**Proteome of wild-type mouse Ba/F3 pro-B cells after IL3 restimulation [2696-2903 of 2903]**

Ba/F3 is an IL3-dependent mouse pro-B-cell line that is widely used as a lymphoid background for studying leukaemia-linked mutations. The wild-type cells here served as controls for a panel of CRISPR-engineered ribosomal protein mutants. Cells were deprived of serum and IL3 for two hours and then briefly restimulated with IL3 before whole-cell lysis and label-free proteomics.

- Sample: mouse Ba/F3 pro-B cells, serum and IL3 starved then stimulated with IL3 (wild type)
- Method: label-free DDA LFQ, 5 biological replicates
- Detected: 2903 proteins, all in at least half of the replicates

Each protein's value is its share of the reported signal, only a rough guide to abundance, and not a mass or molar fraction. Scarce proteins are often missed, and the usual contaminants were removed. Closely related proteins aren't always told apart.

Histone-lysine N-methyltransferase EHMT1 (Ehmt1): 15 ppm; WASH complex subunit 4 (Washc4): 15 ppm; PAX3- and PAX7-binding protein 1 (Paxbp1): 15 ppm; Ubiquitin-conjugating enzyme E2 J1 (Ube2j1): 15 ppm; Gamma-soluble NSF attachment protein (Napg): 15 ppm; Cyclin-dependent kinases regulatory subunit 2 (Cks2): 15 ppm; Iron-sulfur cluster co-chaperone protein HscB (Hscb): 15 ppm; ATP-dependent RNA helicase DHX30 (Dhx30): 15 ppm.
Tropomyosin alpha-4 chain (Tpm4): 15 ppm; Serine/threonine-protein phosphatase 4 regulatory subunit 3B (Ppp4r3b): 15 ppm; Protein CUSTOS (Custos): 15 ppm; Ribosome-releasing factor 2, mitochondrial (Gfm2): 15 ppm; Target of Myb1 membrane trafficking protein (Tom1): 15 ppm; E3 ubiquitin-protein ligase TRIM33 (Trim33): 15 ppm; Kinesin-like protein KIF2C (Kif2c): 15 ppm; WD repeat-containing protein 48 (Wdr48): 15 ppm.
Mitochondrial import inner membrane translocase subunit Tim17-A (Timm17a): 15 ppm; Hydroxyacylglutathione hydrolase, mitochondrial (Hagh): 15 ppm; Pre-mRNA-splicing factor ATP-dependent RNA helicase PRP16 (Dhx38): 14 ppm; Large ribosomal subunit protein bL17m (Mrpl17): 14 ppm; E3 ubiquitin-protein ligase MYCBP2 (Mycbp2): 14 ppm; Condensin-2 complex subunit G2 (Ncapg2): 14 ppm; Geranylgeranyl transferase type-2 subunit alpha (Rabggta): 14 ppm; Branched-chain alpha-ketoacid dehydrogenase kinase (Bckdk): 14 ppm.
CDK-activating kinase assembly factor MAT1 (Mnat1): 14 ppm; Selenoprotein F (Selenof): 14 ppm; Kinetochore-associated protein 1 (Kntc1): 14 ppm; Uncharacterized protein FLJ45252 homolog (Q6PIU9): 14 ppm; Cyclic AMP-responsive element-binding protein 1 (Creb1): 14 ppm; Multidrug resistance-associated protein 1 (Abcc1): 14 ppm; U8 snoRNA-decapping enzyme (Nudt16): 14 ppm; HEAT repeat-containing protein 5B (Heatr5b): 14 ppm.
Transient receptor potential cation channel subfamily V member 2 (Trpv2): 14 ppm; Oxysterol-binding protein-related protein 3 (Osbpl3): 14 ppm; UPF0449 protein C19orf25 homolog (Q9D7E4): 14 ppm; E3 ubiquitin-protein ligase RNF114 (Rnf114): 14 ppm; DNA-directed RNA polymerase II subunit RPB4 (Polr2d): 14 ppm; Peptide-N(4)-(N-acetyl-beta-glucosaminyl)asparagine amidase (Ngly1): 14 ppm; AP-1 complex subunit gamma-like 2 (Ap1g2): 14 ppm; Glucose 1,6-bisphosphate synthase (Pgm2l1): 14 ppm.
Kinesin-like protein KIF20A (Kif20a): 14 ppm; Serine/threonine-protein phosphatase 2A 56 kDa regulatory subunit gamma isoform (Ppp2r5c): 14 ppm; UPF3 regulator of nonsense transcripts homolog B (yeast) (Upf3b): 14 ppm; Borealin (Cdca8): 14 ppm; Chromatin accessibility complex protein 1 (Chrac1): 14 ppm; Rab3 GTPase-activating protein non-catalytic subunit (Rab3gap2): 14 ppm; Queuine tRNA-ribosyltransferase catalytic subunit 1 (Qtrt1): 14 ppm; Beta-hexosaminidase subunit alpha (Hexa): 13 ppm.
Pericentriolar material 1 protein (Pcm1): 13 ppm; CCR4-NOT transcription complex subunit 7 (Cnot7): 13 ppm; Surfeit locus protein 6 (Surf6): 13 ppm; Serine--tRNA ligase, mitochondrial (Sars2): 13 ppm; Endoplasmic reticulum junction formation protein lunapark (Lnpk): 13 ppm; Acid ceramidase (Asah1): 13 ppm; 7-dehydrocholesterol reductase (Dhcr7): 13 ppm; SUZ RNA-binding domain-containing (Szrd1): 13 ppm.
Thromboxane-A synthase (Tbxas1): 13 ppm; Origin recognition complex subunit 4 (Orc4): 13 ppm; HIRA-interacting protein 3 (Hirip3): 13 ppm; Syntaxin-12 (Stx12): 13 ppm; GPI-anchor transamidase (Pigk): 13 ppm; Integrator complex assembly factor WDR73 (Wdr73): 13 ppm; Eukaryotic translation initiation factor 1b (Eif1b): 13 ppm; ER membrane protein complex subunit 4 (Emc4): 13 ppm.
Ribosomal protein S6 kinase alpha-1 (Rps6ka1): 13 ppm; Casein kinase I isoform alpha (Csnk1a1): 13 ppm; Cold-inducible RNA-binding protein (Cirbp): 13 ppm; Glycogen debranching enzyme (Agl): 13 ppm; Baculoviral IAP repeat-containing protein 5 (Birc5): 13 ppm; Ubiquitin conjugation factor E4 A (Ube4a): 13 ppm; Required for excision 1-B domain-containing protein (Rex1bd): 13 ppm; Unconventional prefoldin RPB5 interactor (Uri1): 13 ppm.
Protein EFR3 homolog A (Efr3a): 13 ppm; Serine/threonine-protein kinase Nek7 (Nek7): 13 ppm; E3 ubiquitin-protein ligase BRE1B (Rnf40): 13 ppm; GRIP and coiled-coil domain-containing protein 2 (Gcc2): 13 ppm; Anillin (Anln): 13 ppm; ARF GTPase-activating protein GIT1 (Git1): 13 ppm; FAD-linked sulfhydryl oxidase ALR (Gfer): 13 ppm; DnaJ homolog subfamily C member 21 (Dnajc21): 13 ppm.
Dynein axonemal assembly factor 5 (Dnaaf5): 13 ppm; Actin-related protein 10 (Actr10): 13 ppm; Leucine-rich repeat-containing protein 20 (Lrrc20): 12 ppm; DnaJ homolog subfamily C member 5 (Dnajc5): 12 ppm; Ankyrin repeat domain-containing protein 13A (Ankrd13a): 12 ppm; Sigma non-opioid intracellular receptor 1 (Sigmar1): 12 ppm; COX assembly mitochondrial protein homolog (Cmc1): 12 ppm; Pleckstrin homology domain containing, family A member 5 (Plekha5): 12 ppm.
Pogo transposable element with ZNF domain (Pogz): 12 ppm; Myelin expression factor 2 (Myef2): 12 ppm; NEDD4-binding protein 2-like 2 (N4bp2): 12 ppm; BRISC complex subunit Abraxas 2 (Abraxas2): 12 ppm; UDP-N-acetylhexosamine pyrophosphorylase (Uap1): 12 ppm; Transport and Golgi organization protein 1 homolog (Mia3): 12 ppm; Spliceosome-associated protein CWC27 homolog (Cwc27): 12 ppm; Remodeling and spacing factor 1 (Rsf1): 12 ppm.
tRNA (guanine-N(7)-)-methyltransferase non-catalytic subunit WDR4 (Wdr4): 12 ppm; Methylthioribulose-1-phosphate dehydratase (Apip): 12 ppm; Transducin-like enhancer protein 4 (Tle4): 12 ppm; Ubiquitin-like protein 4A (Ubl4a): 12 ppm; Zinc finger protein 512 (Znf512): 12 ppm; Putative phospholipase B-like 2 (Plbd2): 12 ppm; Proline-serine-threonine phosphatase-interacting protein 2 (Pstpip2): 12 ppm; Transcription initiation factor IIA subunit 2 (Gtf2a2): 12 ppm.
Integrator complex subunit 15 (Ints15): 12 ppm; Hemogen (Hemgn): 12 ppm; Citron Rho-interacting kinase (Cit): 11 ppm; Anaphase-promoting complex subunit 2 (Anapc2): 11 ppm; Tubulin-specific chaperone E (Tbce): 11 ppm; Activating signal cointegrator 1 complex subunit 2 (Ascc2): 11 ppm; COMM domain-containing protein 7 (Commd7): 11 ppm; Galectin-9 (Lgals9): 11 ppm.
Cullin-4A (Cul4a): 11 ppm; Serine palmitoyltransferase 1 (Sptlc1): 11 ppm; Deoxycytidine kinase (Dck): 11 ppm; Mitochondrial import inner membrane translocase subunit Tim23 (Timm23): 11 ppm; Large ribosomal subunit protein bL20m (Mrpl20): 11 ppm; Semaphorin-4D (Sema4d): 11 ppm; Ribonuclease T2-B (Rnaset2b/Rnaset2a): 11 ppm; Small ribosomal subunit protein uS11m (Mrps11): 11 ppm.
Microtubule nucleation factor SSNA1 (Ssna1): 11 ppm; Kinesin-like protein KIFC1 (Kifc1): 11 ppm; Heparan sulfate 2-O-sulfotransferase 1 (Hs2st1): 11 ppm; 28S rRNA (cytosine-C(5))-methyltransferase (Nsun5): 11 ppm; DNA fragmentation factor subunit alpha (Dffa): 11 ppm; Carnosine N-methyltransferase (Carnmt1): 11 ppm; Deoxyhypusine synthase (Dhps): 11 ppm; Protein O-glucosyltransferase 2 (Poglut2): 11 ppm.
Kinetochore protein Spc24 (Spc24): 11 ppm; Unconventional myosin-XVIIIa (Myo18a): 10 ppm; NADP-dependent malic enzyme (Me1): 10 ppm; Protein transport protein Sec61 subunit beta (Sec61b): 10 ppm; Src-like-adapter 2 (Sla2): 10 ppm; Protein disulfide-isomerase A5 (Pdia5): 10 ppm; CTP synthase 2 (Ctps2): 10 ppm; Striatin-3 (Strn3): 10 ppm.
Methylcrotonoyl-CoA carboxylase subunit alpha, mitochondrial (Mccc1): 10 ppm; Large ribosomal subunit protein mL54 (Mrpl54): 10 ppm; Endophilin-B1 (Sh3glb1): 10 ppm; Mannose-P-dolichol utilization defect 1 protein (Mpdu1): 10 ppm; UAP56-interacting factor (Fyttd1): 10 ppm; Calcineurin B homologous protein 1 (Chp1): 10 ppm; Nucleolar pre-ribosomal-associated protein 1 (Urb1): 10 ppm; Alpha-mannosidase 2C1 (Man2c1): 10 ppm.
YTH domain-containing protein 1 (Ythdc1): 9.9 ppm; LIM domain and actin-binding protein 1 (Lima1): 9.9 ppm; Thioredoxin-related transmembrane protein 4 (Tmx4): 9.8 ppm; Peptidylprolyl isomerase domain and WD repeat-containing protein 1 (Ppwd1): 9.8 ppm; Supervillin (Svil): 9.7 ppm; Beta-mannosidase (Manba): 9.6 ppm; NADH-ubiquinone oxidoreductase chain 5 (Mtnd5): 9.5 ppm; NF-kappa-B-repressing factor (Nkrf): 9.5 ppm.
Actin-histidine N-methyltransferase (Setd3): 9.4 ppm; Serine/threonine-protein kinase 17B (Stk17b): 9.3 ppm; COMM domain-containing protein 10 (Commd10): 9.3 ppm; Mediator of RNA polymerase II transcription subunit 24 (Med24): 9.2 ppm; Negative elongation factor E (Nelfe): 9 ppm; Cell cycle control protein 50A (Tmem30a): 8.9 ppm; Integrator complex subunit 10 (Ints10): 8.9 ppm; Protein max (Max): 8.9 ppm.
Kelch-like ECH-associated protein 1 (Keap1): 8.8 ppm; Zinc finger protein 830 (Znf830): 8.8 ppm; N-acetylglucosamine-1-phosphodiester alpha-N-acetylglucosaminidase (Nagpa): 8.8 ppm; PH-interacting protein (Phip): 8.8 ppm; Dephospho-CoA kinase domain-containing protein (Dcakd): 8.8 ppm; Nucleolar MIF4G domain-containing protein 1 (Nom1): 8.6 ppm; Interferon regulatory factor 2-binding protein 1 (Irf2bp1): 8.5 ppm; TOX high mobility group box family member 4 (Tox4): 8.5 ppm.
Ubiquitin-conjugating enzyme E2 T (Ube2t): 8.5 ppm; RNA binding motif protein 6 (Rbm6): 8.4 ppm; Arginine/serine-rich coiled-coil protein 2 (Rsrc2): 8.3 ppm; Ras-related protein Rab-9A (Rab9a): 8.3 ppm; UPF0690 protein C1orf52 homolog (Q9CWU4): 8.2 ppm; Phosphatidylglycerophosphatase and protein-tyrosine phosphatase 1 (Ptpmt1): 8 ppm; Microtubule-actin cross-linking factor 1, isoforms 1/2/3/4 (Macf1): 8 ppm; A-kinase anchor protein 13 (Akap13): 7.9 ppm.
YLP motif-containing protein 1 (Ylpm1): 7.8 ppm; Erbin (Erbin): 7.8 ppm; Serine/threonine-protein kinase Chk1 (Chek1): 7.8 ppm; MORC family CW-type zinc finger protein 3 (Morc3): 7.7 ppm; Single-stranded DNA-binding protein 3 (Ssbp3/Ssbp2): 7.6 ppm; Translocation protein SEC62 (Sec62): 7.3 ppm; Neurabin-2 (Ppp1r9b): 7.3 ppm; Ubiquitin thioesterase otulin (Otulin): 7.1 ppm.
Uridine phosphorylase 1 (Upp1): 7.1 ppm; Melanoma inhibitory activity protein 2 (Mia2): 7.1 ppm; Glucocorticoid receptor (Nr3c1): 6.9 ppm; MICOS complex subunit Mic25 (Chchd6): 6.8 ppm; Isocitrate dehydrogenase [NADP] cytoplasmic (Idh1): 6.8 ppm; N-alpha-acetyltransferase 30 (Naa30): 6.7 ppm; Dual specificity mitogen-activated protein kinase kinase 3 (Map2k3): 6.5 ppm; Serine/threonine-protein phosphatase 6 regulatory ankyrin repeat subunit C (Ankrd52): 6.4 ppm.
Sorting nexin-4 (Snx4): 6.2 ppm; Diphosphoinositol polyphosphate phosphohydrolase 2 (Nudt4/Nudt11/Nudt10): 6.1 ppm; Formin-binding protein 4 (Fnbp4): 5.9 ppm; Ubiquitin-like protein 5 (Ubl5): 5.8 ppm; Protrudin (Zfyve27): 5.7 ppm; TRAF3-interacting JNK-activating modulator (Traf3ip3): 5.7 ppm; Dolichol-phosphate mannosyltransferase subunit 3 (Dpm3): 5.6 ppm; NADH dehydrogenase [ubiquinone] 1 alpha subcomplex subunit 7 (Ndufa7): 5.5 ppm.
LETM1 domain-containing protein 1 (Letmd1): 5.5 ppm; Protein PRRC2B (Prrc2b): 5.2 ppm; SWI/SNF-related matrix-associated actin-dependent regulator of chromatin subfamily A-like protein 1 (Smarcal1): 5.2 ppm; Mitotic spindle assembly checkpoint protein MAD1 (Mad1l1): 4.5 ppm; Syntaxin-4 (Stx4): 4.4 ppm; T-cell acute lymphocytic leukemia protein 1 homolog (Tal1): 4.3 ppm; Kinesin-like protein KIF20B (Kif20b): 3.7 ppm; Programmed cell death protein 4 (Pdcd4): 1.9 ppm.